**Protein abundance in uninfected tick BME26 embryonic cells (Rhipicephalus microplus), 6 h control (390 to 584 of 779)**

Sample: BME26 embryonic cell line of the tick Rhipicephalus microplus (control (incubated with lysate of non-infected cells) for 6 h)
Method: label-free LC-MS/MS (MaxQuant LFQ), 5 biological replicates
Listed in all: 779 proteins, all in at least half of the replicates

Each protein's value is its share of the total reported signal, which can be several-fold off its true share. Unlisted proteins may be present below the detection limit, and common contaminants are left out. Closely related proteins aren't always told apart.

| rank | gene or accession | description | amount (%) | seen in |
| --- | --- | --- | --- | --- |
| 390 | BmE26USP-1319ExtractedCDS[Rhipicephalusm | Unknown product | 0.035 | 5/5 |
| 391 | BmE26USP-73575ExtractedCDS[Rhipicephalus | Thioredoxin-like protein | 0.035 | 5/5 |
| 392 | BmE26USP-71903ExtractedCDS[Rhipicephalus | translation initiation factor if-2 - probable fragment | 0.035 | 5/5 |
| 393 | BmE26USP-75282ExtractedCDS[Rhipicephalus | NAD+ ADP-ribosyltransferase Parp required for poly-ADP ribosylation of nuclear - probable fragment | 0.034 | 5/5 |
| 394 | BmE26USP-61373ExtractedCDS[Rhipicephalus | er protein with keel retention signal - signalP detected | 0.034 | 5/5 |
| 395 | BmE26USP-65227ExtractedCDS[Rhipicephalus | Hypothetical protein partial | 0.034 | 5/5 |
| 396 | BmE26USP-61007ExtractedCDS[Rhipicephalus | cytochrome c oxidase subunit Va | 0.034 | 5/5 |
| 397 | BmE26USP-487ExtractedCDS[Rhipicephalusmi | Uridine phosphorylase | 0.034 | 5/5 |
| 398 | BmE26USP-67941ExtractedCDS[Rhipicephalus | ribonuclease iii family partial - 12 NetOglyc sites | 0.034 | 5/5 |
| 399 | BmE26USP-74456ExtractedCDS[Rhipicephalus | Uncharacterized membrane protein | 0.034 | 5/5 |
| 400 | BmE26USP-77362ExtractedCDS[Rhipicephalus | Unknown product | 0.034 | 5/5 |
| 401 | BmE26USP-77607ExtractedCDS[Rhipicephalus | Fanconi anemia complementation group D2 - negative regulation of apoptotic process - probable fragment - Membrane anchor detected - 18 NetOglyc sites | 0.034 | 5/5 |
| 402 | BmE26USP-66943ExtractedCDS[Rhipicephalus | phosphatidylethanolamine-binding protein | 0.034 | 5/5 |
| 403 | BmE26USP-75669ExtractedCDS[Rhipicephalus | ubiquitin activating enzyme uba1 | 0.033 | 5/5 |
| 404 | BmE26USP-2896ExtractedCDS[Rhipicephalusm | Unknown product - Membrane anchor detected | 0.033 | 4/5 |
| 405 | BmE26USP-65989ExtractedCDS[Rhipicephalus | 60S ribosomal protein L14/L17/L23 | 0.033 | 5/5 |
| 406 | BmE26USP-76541ExtractedCDS[Rhipicephalus | tick transposon - probable fragment | 0.033 | 5/5 |
| 407 | BmE26USP-66572ExtractedCDS[Rhipicephalus | hypothetical protein - 19 NetOglyc sites | 0.033 | 5/5 |
| 408 | BmE26USP-69389ExtractedCDS[Rhipicephalus | ca2+ calmodulin dependent protein kinase ef-hand protein superfamily | 0.033 | 5/5 |
| 409 | BmE26USP-64301ExtractedCDS[Rhipicephalus | 26S proteasome regulatory complex ATPase RPT6 | 0.032 | 5/5 |
| 410 | BmE26USP-4721ExtractedCDS[Rhipicephalusm | Malate dehydrogenase | 0.032 | 5/5 |
| 411 | BmE26USP-SigP-66312SigPeptidesequence[Rh | secreted peptide precursor - signalP detected | 0.032 | 5/5 |
| 412 | BmE26USP-66382ExtractedCDS[Rhipicephalus | 40S ribosomal protein S6 - probable fragment | 0.032 | 5/5 |
| 413 | BmE26USP-68792ExtractedCDS[Rhipicephalus | cul4-ring ubiquitin ligase complex | 0.032 | 5/5 |
| 414 | BmE26USP-70965ExtractedCDS[Rhipicephalus | Protein kinase C substrate 80 KD protein heavy chain - signalP detected | 0.032 | 5/5 |
| 415 | BmE26USP-57634ExtractedCDS[Rhipicephalus | Unknown product | 0.032 | 5/5 |
| 416 | BmE26USP-76635ExtractedCDS[Rhipicephalus | threonyl-tRNA synthetase - actin cytoskeleton - threonyl-tRNA aminoacylation - cytoplasm - ATP binding - threonine-tRNA ligase | 0.032 | 5/5 |
| 417 | BmE26USP-SigP-66558SigPeptidesequence[Rh | alkaline phosphatase tissue-nonspecific isozyme - signalP detected | 0.032 | 5/5 |
| 418 | BmE26USP-78162ExtractedCDS[Rhipicephalus | chaperonin chaperonin | 0.031 | 5/5 |
| 419 | BmE26USP-64242ExtractedCDS[Rhipicephalus | 40S ribosomal protein S15/S22 | 0.031 | 5/5 |
| 420 | BmE26USP-78016ExtractedCDS[Rhipicephalus | Major epididymal secretory protein HE1 - signalP detected | 0.031 | 5/5 |
| 421 | BmE26USP-48535ExtractedCDS[Rhipicephalus | heat shock protein partial | 0.031 | 5/5 |
| 422 | BmE26USP-73055ExtractedCDS[Rhipicephalus | DNA helicase TIP49 TBP-interacting protein | 0.031 | 4/5 |
| 423 | BmE26USP-242ExtractedCDS[Rhipicephalusmi | 20-hydroxysteroid dehydrogenase | 0.031 | 5/5 |
| 424 | BmE26USP-5100ExtractedCDS[Rhipicephalusm | tick transposon partial - probable fragment | 0.031 | 5/5 |
| 425 | BmE26USP-64305ExtractedCDS[Rhipicephalus | 26S proteasome regulatory complex ATPase RPT6 | 0.031 | 5/5 |
| 426 | BmE26USP-67784ExtractedCDS[Rhipicephalus | RNA helicase - probable fragment | 0.031 | 5/5 |
| 427 | BmE26USP-73433ExtractedCDS[Rhipicephalus | Neurotransmitter release regulator UNC-13 | 0.03 | 5/5 |
| 428 | BmE26USP-64876ExtractedCDS[Rhipicephalus | Karyopherin (importin) beta 3 | 0.03 | 5/5 |
| 429 | BmE26USP-SigP-77553SigPeptidesequence[Rh | Conserved secreted protein precursor - signalP detected | 0.03 | 5/5 |
| 430 | BmE26USP-76694ExtractedCDS[Rhipicephalus | RAP1A member of RAS oncogene family a - heart development - nucleotide binding - signal transduction - membrane - GTP catabolic process - small | 0.03 | 5/5 |
| 431 | BmE26USP-70683ExtractedCDS[Rhipicephalus | 40S ribosomal protein S2/30S ribosomal protein S5 | 0.029 | 5/5 |
| 432 | BmE26USP-58828ExtractedCDS[Rhipicephalus | Ribosome biogenesis protein - Nop56p/Sik1p | 0.029 | 5/5 |
| 433 | BmE26USP-70627ExtractedCDS[Rhipicephalus | atlastin GTPase 1 - negative regulation of BMP signaling pathway - determination of dorsal identity - late endosome - GTP binding - GTPase | 0.029 | 5/5 |
| 434 | BmE26USP-71898ExtractedCDS[Rhipicephalus | Unknown product | 0.029 | 4/5 |
| 435 | BmE26USP-4038ExtractedCDS[Rhipicephalusm | microtubule-associated protein jupiter - probable fragment - 23 NetOglyc sites | 0.029 | 5/5 |
| 436 | BmE26USP-67877ExtractedCDS[Rhipicephalus | GTPase Rab4 small G protein superfamily | 0.029 | 5/5 |
| 437 | BmE26USP-64420ExtractedCDS[Rhipicephalus | chaperonin | 0.029 | 5/5 |
| 438 | BmE26USP-75832ExtractedCDS[Rhipicephalus | chaperonin chaperonin | 0.029 | 5/5 |
| 439 | BmE26USP-2915ExtractedCDS[Rhipicephalusm | conserved secreted protein precursor - signalP detected | 0.028 | 5/5 |
| 440 | BmE26USP-61846ExtractedCDS[Rhipicephalus | hypothetical protein | 0.028 | 5/5 |
| 441 | BmE26USP-70691ExtractedCDS[Rhipicephalus | ras-related c3 botulinum toxin substrate 1 | 0.028 | 5/5 |
| 442 | BmE26USP-68614ExtractedCDS[Rhipicephalus | Alternative splicing factor ASF/SF2 (RRM superfamily) - 13 NetOglyc sites | 0.028 | 5/5 |
| 443 | BmE26USP-68515ExtractedCDS[Rhipicephalus | Sorting nexin SNX11 | 0.028 | 5/5 |
| 444 | BmE26USP-66140ExtractedCDS[Rhipicephalus | Myosin regulatory light chain EF-Hand protein superfamily | 0.028 | 5/5 |
| 445 | BmE26USP-65922ExtractedCDS[Rhipicephalus | Dolichyl-diphosphooligosaccharide--protein glycosyltransferase 48 kDa subunit - probable fragment | 0.028 | 5/5 |
| 446 | BmE26USP-23024ExtractedCDS[Rhipicephalus | Hydroxymethylglutaryl-CoA lyase - signalP detected | 0.028 | 5/5 |
| 447 | BmE26USP-73455ExtractedCDS[Rhipicephalus | ATP synthase E chain | 0.028 | 5/5 |
| 448 | BmE26USP-7941ExtractedCDS[Rhipicephalusm | glutathione peroxidase | 0.027 | 5/5 |
| 449 | BmE26USP-67038ExtractedCDS[Rhipicephalus | Translation initiation factor 2C (eIF-2C) - probable fragment | 0.027 | 5/5 |
| 450 | BmE26USP-4806ExtractedCDS[Rhipicephalusm | Unknown product | 0.027 | 5/5 |
| 451 | BmE26USP-75851ExtractedCDS[Rhipicephalus | low-density lipoprotein receptor domain class a - signalP detected | 0.027 | 5/5 |
| 452 | BmE26USP-65698ExtractedCDS[Rhipicephalus | chaperonin chaperonin | 0.027 | 5/5 |
| 453 | BmE26USP-388ExtractedCDS[Rhipicephalusmi | transcription coactivator - 11 NetOglyc sites | 0.027 | 5/5 |
| 454 | BmE26USP-57293ExtractedCDS[Rhipicephalus | tick transposon | 0.026 | 5/5 |
| 455 | BmE26USP-48660ExtractedCDS[Rhipicephalus | Unknown product | 0.026 | 5/5 |
| 456 | BmE26USP-2770ExtractedCDS[Rhipicephalusm | Trypsin | 0.026 | 5/5 |
| 457 | BmE26USP-64453ExtractedCDS[Rhipicephalus | aminopeptidase of the m17 family | 0.026 | 5/5 |
| 458 | BmE26USP-65833ExtractedCDS[Rhipicephalus | 20-hydroxysteroid dehydrogenase | 0.026 | 5/5 |
| 459 | BmE26USP-4774ExtractedCDS[Rhipicephalusm | 40S ribosomal protein S13 | 0.026 | 5/5 |
| 460 | BmE26USP-67342ExtractedCDS[Rhipicephalus | Vacuolar H+-ATPase V1 sector subunit E | 0.026 | 5/5 |
| 461 | BmE26USP-67097ExtractedCDS[Rhipicephalus | mrna splicing factor | 0.026 | 5/5 |
| 462 | BmE26USP-863ExtractedCDS[Rhipicephalusmi | acetylcholine receptor subunit alpha - probable fragment - signalP detected | 0.026 | 5/5 |
| 463 | BmE26USP-78068ExtractedCDS[Rhipicephalus | Phosphoglycerate mutase | 0.026 | 5/5 |
| 464 | BmE26USP-2773ExtractedCDS[Rhipicephalusm | tick transposon | 0.026 | 4/5 |
| 465 | BmE26USP-SigP-69930SigPeptidesequence[Rh | Conserved secreted protein precursor - signalP detected | 0.025 | 5/5 |
| 466 | BmE26USP-71310ExtractedCDS[Rhipicephalus | Isocitrate dehydrogenase alpha subunit | 0.025 | 5/5 |
| 467 | BmE26USP-2720ExtractedCDS[Rhipicephalusm | Karyopherin (importin) beta 1 | 0.025 | 5/5 |
| 468 | BmE26USP-1342ExtractedCDS[Rhipicephalusm | Unknown product | 0.025 | 5/5 |
| 469 | BmE26USP-4924ExtractedCDS[Rhipicephalusm | Mitochondrial/plastidial beta-ketoacyl-ACP reductase | 0.025 | 5/5 |
| 470 | BmE26USP-65214ExtractedCDS[Rhipicephalus | muscleblind-like protein partial | 0.025 | 5/5 |
| 471 | BmE26USP-22908ExtractedCDS[Rhipicephalus | glutathione S-transferase | 0.025 | 5/5 |
| 472 | BmE26USP-55830ExtractedCDS[Rhipicephalus | igf-ii mrna-binding protein imp - probable fragment | 0.025 | 4/5 |
| 473 | BmE26USP-61454ExtractedCDS[Rhipicephalus |  | 0.025 | 5/5 |
| 474 | BmE26USP-48595ExtractedCDS[Rhipicephalus | Macrophage migration inhibitory factor | 0.024 | 4/5 |
| 475 | BmE26USP-SigP-3855SigPeptidesequence[Rhi | Mitochondrial phosphate carrier protein | 0.024 | 5/5 |
| 476 | BmE26USP-74600ExtractedCDS[Rhipicephalus | 40S ribosomal protein S10 - probable fragment | 0.024 | 5/5 |
| 477 | BmE26USP-25620ExtractedCDS[Rhipicephalus | secreted peptide precursor - probable fragment | 0.024 | 5/5 |
| 478 | BmE26USP-59890ExtractedCDS[Rhipicephalus | Unknown product | 0.024 | 4/5 |
| 479 | BmE26USP-72524ExtractedCDS[Rhipicephalus | ubiquinone oxidoreductase NDUFV1/51kDa subunit | 0.024 | 5/5 |
| 480 | BmE26USP-76046ExtractedCDS[Rhipicephalus | Enoyl-CoA isomerase | 0.024 | 5/5 |
| 481 | BmE26USP-75524ExtractedCDS[Rhipicephalus | nuclear pore membrane protein partial - 35 NetOglyc sites | 0.024 | 5/5 |
| 482 | BmE26USP-63223ExtractedCDS[Rhipicephalus | Unknown product | 0.024 | 5/5 |
| 483 | BmE26USP-70123ExtractedCDS[Rhipicephalus | regulation of transcription DNA-templated - nucleolus | 0.024 | 5/5 |
| 484 | BmE26USP-48782ExtractedCDS[Rhipicephalus | Aldehyde dehydrogenase | 0.024 | 5/5 |
| 485 | BmE26USP-67995ExtractedCDS[Rhipicephalus | DnaJ homolog subfamily C member 5 - clathrin-sculpted gamma-aminobutyric acid transport vesicle membrane - negative regulation of neuron apoptotic | 0.024 | 5/5 |
| 486 | BmE26USP-65749ExtractedCDS[Rhipicephalus | 26S proteasome regulatory complex subunit RPN1/PSMD2 | 0.023 | 5/5 |
| 487 | BmE26USP-71652ExtractedCDS[Rhipicephalus | Proteasome activator subunit | 0.023 | 5/5 |
| 488 | BmE26USP-67199ExtractedCDS[Rhipicephalus | nucleolar and coiled-body phosphoprotein 1 - embryonic cranial skeleton morphogenesis - 20 NetOglyc sites | 0.023 | 5/5 |
| 489 | BmE26USP-146ExtractedCDS[Rhipicephalusmi | low-density lipoprotein receptor-related protein 1b - probable fragment | 0.023 | 5/5 |
| 490 | BmE26USP-3759ExtractedCDS[Rhipicephalusm | vamp vesicle-associated membrane protein-associated protein a | 0.023 | 4/5 |
| 491 | BmE26USP-64487ExtractedCDS[Rhipicephalus | DNA helicase TBP-interacting protein | 0.023 | 5/5 |
| 492 | BmE26USP-4434ExtractedCDS[Rhipicephalusm | Unknown product | 0.023 | 5/5 |
| 493 | BmE26USP-55ExtractedCDS[Rhipicephalusmic | ribosomal protein s26 partial | 0.023 | 5/5 |
| 494 | BmE26USP-68053ExtractedCDS[Rhipicephalus | translation | 0.023 | 5/5 |
| 495 | BmE26USP-SigP-74876SigPeptidesequence[Rh | structural constituent of cuticle - signalP detected | 0.023 | 5/5 |
| 496 | BmE26USP-61636ExtractedCDS[Rhipicephalus | hypothetical secreted protein precursor | 0.023 | 4/5 |
| 497 | BmE26USP-70486ExtractedCDS[Rhipicephalus | Transcription factor NFAT subunit NF90 - probable fragment - 12 NetOglyc sites | 0.023 | 5/5 |
| 498 | BmE26USP-2073ExtractedCDS[Rhipicephalusm | Succinate dehydrogenase Fe-S protein subunit | 0.023 | 5/5 |
| 499 | BmE26USP-78099ExtractedCDS[Rhipicephalus | citrate lyase beta subunit carbohydrate transport and metabolism | 0.022 | 5/5 |
| 500 | BmE26USP-68207ExtractedCDS[Rhipicephalus | molecular_function - fungal-type cell wall organization - hyphal cell wall - 14 NetOglyc sites | 0.022 | 5/5 |
| 501 | BmE26USP-60781ExtractedCDS[Rhipicephalus | nuclease HARBI1-like | 0.022 | 5/5 |
| 502 | BmE26USP-67746ExtractedCDS[Rhipicephalus | AICAR transformylase/IMP cyclohydrolase/methylglyoxal synthase | 0.022 | 5/5 |
| 503 | BmE26USP-72729ExtractedCDS[Rhipicephalus | Acyl-CoA synthetase | 0.022 | 5/5 |
| 504 | BmE26USP-68192ExtractedCDS[Rhipicephalus | Unknown product | 0.022 | 5/5 |
| 505 | BmE26USP-76444ExtractedCDS[Rhipicephalus | Acetyl-CoA carboxylase - probable fragment | 0.022 | 5/5 |
| 506 | BmE26USP-23319ExtractedCDS[Rhipicephalus | atp-dependent lon protease atp-dependent lon protease | 0.022 | 5/5 |
| 507 | BmE26USP-71902ExtractedCDS[Rhipicephalus | mRNA cleavage and polyadenylation factor I complex subunit RNA15 | 0.022 | 5/5 |
| 508 | BmE26USP-48763ExtractedCDS[Rhipicephalus | Unknown product | 0.022 | 5/5 |
| 509 | BmE26USP-75717ExtractedCDS[Rhipicephalus | ubiquitin-associated protein partial - probable fragment - 29 NetOglyc sites | 0.022 | 5/5 |
| 510 | BmE26USP-23374ExtractedCDS[Rhipicephalus | 20S proteasome regulatory subunit alpha type PSMA3/PRE10 | 0.021 | 4/5 |
| 511 | BmE26USP-68301ExtractedCDS[Rhipicephalus | 20S proteasome regulatory subunit alpha type PSMA1/PRE5 | 0.021 | 5/5 |
| 512 | BmE26USP-65558ExtractedCDS[Rhipicephalus | DNA replication licensing factor MCM4 component - probable fragment | 0.021 | 5/5 |
| 513 | BmE26USP-62041ExtractedCDS[Rhipicephalus | Glycerol-3-phosphate dehydrogenase | 0.021 | 5/5 |
| 514 | BmE26USP-62416ExtractedCDS[Rhipicephalus | Thioredoxin-like protein | 0.021 | 5/5 |
| 515 | BmE26USP-4373ExtractedCDS[Rhipicephalusm | 40S ribosomal protein S23 | 0.021 | 4/5 |
| 516 | BmE26USP-65582ExtractedCDS[Rhipicephalus | Uridine 5'- monophosphate synthase/orotate phosphoribosyltransferase - probable fragment | 0.021 | 5/5 |
| 517 | BmE26USP-61996ExtractedCDS[Rhipicephalus | Hypothetical protein | 0.02 | 5/5 |
| 518 | BmE26USP-74793ExtractedCDS[Rhipicephalus | Protein tyrosine phosphatase Corkscrew - probable fragment | 0.02 | 4/5 |
| 519 | BmE26USP-69481ExtractedCDS[Rhipicephalus | Unknown product | 0.02 | 5/5 |
| 520 | BmE26USP-661ExtractedCDS[Rhipicephalusmi | Zinc-binding oxidoreductase | 0.02 | 5/5 |
| 521 | BmE26USP-60901ExtractedCDS[Rhipicephalus | carboxypeptidase inhibitor precursor - signalP detected | 0.02 | 5/5 |
| 522 | BmE26USP-64228ExtractedCDS[Rhipicephalus | Ribosomal protein S4 | 0.02 | 5/5 |
| 523 | BmE26USP-972ExtractedCDS[Rhipicephalusmi | Unknown product | 0.02 | 5/5 |
| 524 | BmE26USP-SigP-2310SigPeptidesequence[Rhi | hypothetical conserved secreted protein precursor | 0.02 | 5/5 |
| 525 | BmE26USP-4202ExtractedCDS[Rhipicephalusm | heparan sulfate proteoglycan 2 partial - probable fragment | 0.02 | 5/5 |
| 526 | BmE26USP-4956ExtractedCDS[Rhipicephalusm | Baculoviral IAP repeat-containing protein 5 - establishment of chromosome localization - cell division - cofactor binding - positive regulation of | 0.02 | 5/5 |
| 527 | BmE26USP-4481ExtractedCDS[Rhipicephalusm | Membrane coat complex Retromer subunit VPS5/SNX1 Sorting nexins | 0.02 | 5/5 |
| 528 | BmE26USP-75557ExtractedCDS[Rhipicephalus | 20S proteasome regulatory subunit alpha type PSMA2/PRE8 | 0.02 | 5/5 |
| 529 | BmE26USP-65733ExtractedCDS[Rhipicephalus | Tetraspanin-33 - probable fragment | 0.02 | 4/5 |
| 530 | BmE26USP-73722ExtractedCDS[Rhipicephalus | Nucleolar protein at 60B - neurogenesis - wing disc development - pseudouridine synthase - RNA binding - germ cell development - pseudouridylate | 0.02 | 5/5 |
| 531 | BmE26USP-3792ExtractedCDS[Rhipicephalusm | Unknown product | 0.02 | 5/5 |
| 532 | BmE26USP-65671ExtractedCDS[Rhipicephalus | alternative splicing factor srp55/b52/srp75 rrm superfamily | 0.02 | 5/5 |
| 533 | BmE26USP-73674ExtractedCDS[Rhipicephalus | 20S proteasome regulatory subunit alpha type PSMA7/PRE6 | 0.02 | 5/5 |
| 534 | BmE26USP-69934ExtractedCDS[Rhipicephalus | eukaryotic translation initiation factor 4h | 0.02 | 5/5 |
| 535 | BmE26USP-45699ExtractedCDS[Rhipicephalus | ribosomal protein L36 | 0.019 | 5/5 |
| 536 | BmE26USP-60944ExtractedCDS[Rhipicephalus | Fibroblast growth factor receptor 3 - probable fragment | 0.019 | 4/5 |
| 537 | BmE26USP-55655ExtractedCDS[Rhipicephalus | protoporphyrinogen oxidase partial - probable fragment | 0.019 | 5/5 |
| 538 | BmE26USP-77627ExtractedCDS[Rhipicephalus | Hypothetical protein - probable fragment | 0.019 | 5/5 |
| 539 | BmE26USP-48760ExtractedCDS[Rhipicephalus | Metalloexopeptidases | 0.019 | 5/5 |
| 540 | BmE26USP-5096ExtractedCDS[Rhipicephalusm | Vesicle coat complex COPI gamma subunit | 0.019 | 5/5 |
| 541 | BmE26USP-3623ExtractedCDS[Rhipicephalusm | Beta tubulin - probable fragment | 0.019 | 5/5 |
| 542 | BmE26USP-2569ExtractedCDS[Rhipicephalusm | small nuclear ribonucleoprotein D2 polypeptide - catalytic step 2 spliceosome - small nuclear ribonucleoprotein complex - viral nucleocapsid - RNA | 0.019 | 5/5 |
| 543 | BmE26USP-25471ExtractedCDS[Rhipicephalus | Pterin carbinolamine dehydratase PCBD/dimerization cofactor of HNF1 - probable fragment | 0.019 | 4/5 |
| 544 | BmE26USP-67136ExtractedCDS[Rhipicephalus | oligopeptidase | 0.019 | 4/5 |
| 545 | BmE26USP-4793ExtractedCDS[Rhipicephalusm | 40S ribosomal protein S15 | 0.019 | 5/5 |
| 546 | BmE26USP-65030ExtractedCDS[Rhipicephalus | calcium-dependent cysteine protease | 0.019 | 5/5 |
| 547 | BmE26USP-62944ExtractedCDS[Rhipicephalus | cargo transport protein EMP24 (p24 protein family) - signalP detected | 0.019 | 5/5 |
| 548 | BmE26USP-64595ExtractedCDS[Rhipicephalus | der and-48 ribosomal protein l32 | 0.019 | 5/5 |
| 549 | BmE26USP-60868ExtractedCDS[Rhipicephalus | exon-exon junction complex - lateral inhibition - nucleic acid binding - nucleotide binding - mRNA binding | 0.019 | 3/5 |
| 550 | BmE26USP-76205ExtractedCDS[Rhipicephalus | calcium-transporting atpase sarcoplasmic/endoplasmic reticulum type calcium pump isoform 1 | 0.018 | 5/5 |
| 551 | BmE26USP-62958ExtractedCDS[Rhipicephalus | Serine/threonine specific protein phosphatase involved in cell cycle control PP2A-related | 0.018 | 5/5 |
| 552 | BmE26USP-2675ExtractedCDS[Rhipicephalusm | 26S proteasome regulatory complex ATPase RPT1 | 0.018 | 5/5 |
| 553 | BmE26USP-71952ExtractedCDS[Rhipicephalus | actin-related protein arp2/3 complex subunit arpc5 | 0.018 | 5/5 |
| 554 | BmE26USP-23405ExtractedCDS[Rhipicephalus | hypothetical conserved secreted protein 684 | 0.018 | 5/5 |
| 555 | BmE26USP-1955ExtractedCDS[Rhipicephalusm | Hypothetical protein | 0.018 | 5/5 |
| 556 | BmE26USP-2688ExtractedCDS[Rhipicephalusm | GDP dissociation inhibitor - microtubule associated complex - protein transport - Rab GDP-dissociation inhibitor - synaptic vesicle - | 0.018 | 5/5 |
| 557 | BmE26USP-77602ExtractedCDS[Rhipicephalus | Fanconi anemia complementation group D2 - negative regulation of apoptotic process - probable fragment - Membrane anchor detected - 18 NetOglyc sites | 0.018 | 4/5 |
| 558 | BmE26USP-74347ExtractedCDS[Rhipicephalus | Apoptosis-promoting RNA-binding protein TIA-1/TIAR (RRM superfamily) | 0.018 | 5/5 |
| 559 | BmE26USP-74516ExtractedCDS[Rhipicephalus | 26S proteasome regulatory complex subunit RPN3/PSMD3 - probable fragment | 0.018 | 3/5 |
| 560 | BmE26USP-62582ExtractedCDS[Rhipicephalus | mitochondrial import inner membrane translocase subunit tim8 | 0.018 | 5/5 |
| 561 | BmE26USP-26691ExtractedCDS[Rhipicephalus | Apurinic/apyrimidinic endonuclease | 0.018 | 4/5 |
| 562 | BmE26USP-75927ExtractedCDS[Rhipicephalus | Protein required for meiotic chromosome segregation - probable fragment | 0.017 | 5/5 |
| 563 | BmE26USP-75469ExtractedCDS[Rhipicephalus | Karyopherin (importin) alpha | 0.017 | 4/5 |
| 564 | BmE26USP-60436ExtractedCDS[Rhipicephalus | 20S proteasome regulatory subunit beta type PSMB2/PRE1 | 0.017 | 5/5 |
| 565 | BmE26USP-4114ExtractedCDS[Rhipicephalusm | Methylenetetrahydrofolate dehydrogenase/methylenetetrahydrofolate cyclohydrolase | 0.017 | 5/5 |
| 566 | BmE26USP-76789ExtractedCDS[Rhipicephalus | Predicted quinone oxidoreductase | 0.017 | 5/5 |
| 567 | BmE26USP-7924ExtractedCDS[Rhipicephalusm | Nuclear distribution protein NUDC - probable fragment | 0.017 | 5/5 |
| 568 | BmE26USP-1441ExtractedCDS[Rhipicephalusm | Hypothetical protein - probable fragment | 0.017 | 5/5 |
| 569 | BmE26USP-3101ExtractedCDS[Rhipicephalusm | 26S proteasome regulatory complex subunit RPN8/PSMD7 | 0.017 | 5/5 |
| 570 | BmE26USP-63354ExtractedCDS[Rhipicephalus | 26S proteasome regulatory complex ATPase RPT2 - probable fragment | 0.017 | 5/5 |
| 571 | BmE26USP-48607ExtractedCDS[Rhipicephalus | Protein Snrpf - catalytic step 2 spliceosome - RNA splicing - U12-type spliceosomal complex - U7 snRNP - RNA binding | 0.017 | 5/5 |
| 572 | BmE26USP-64386ExtractedCDS[Rhipicephalus | Protein required for fusion of vesicles in vesicular transport alpha-SNAP | 0.017 | 5/5 |
| 573 | BmE26USP-4662ExtractedCDS[Rhipicephalusm | Small Nuclear ribonucleoprotein G | 0.017 | 4/5 |
| 574 | BmE26USP-57966ExtractedCDS[Rhipicephalus | hypothetical secreted protein precursor | 0.017 | 5/5 |
| 575 | BmE26USP-16828ExtractedCDS[Rhipicephalus | Unknown product | 0.017 | 5/5 |
| 576 | BmE26USP-66040ExtractedCDS[Rhipicephalus | 26S proteasome regulatory complex ATPase RPT6 | 0.016 | 5/5 |
| 577 | BmE26USP-2866ExtractedCDS[Rhipicephalusm | tick transposon partial - probable fragment | 0.016 | 4/5 |
| 578 | BmE26USP-75953ExtractedCDS[Rhipicephalus | Endocytosis/signaling protein EHD1 | 0.016 | 5/5 |
| 579 | BmE26USP-70203ExtractedCDS[Rhipicephalus | Unknown product | 0.016 | 5/5 |
| 580 | BmE26USP-77728ExtractedCDS[Rhipicephalus | 26S proteasome regulatory complex ATPase RPT2 | 0.016 | 5/5 |
| 581 | BmE26USP-48671ExtractedCDS[Rhipicephalus | Steroid reductase required for elongation of the very long chain fatty acids | 0.016 | 5/5 |
| 582 | BmE26USP-68276ExtractedCDS[Rhipicephalus | innexin inx2-like protein | 0.016 | 5/5 |
| 583 | BmE26USP-64111ExtractedCDS[Rhipicephalus | DNA topoisomerase type II - probable fragment | 0.016 | 5/5 |
| 584 | BmE26USP-4764ExtractedCDS[Rhipicephalusm | conserved secreted protein - signalP detected | 0.016 | 5/5 |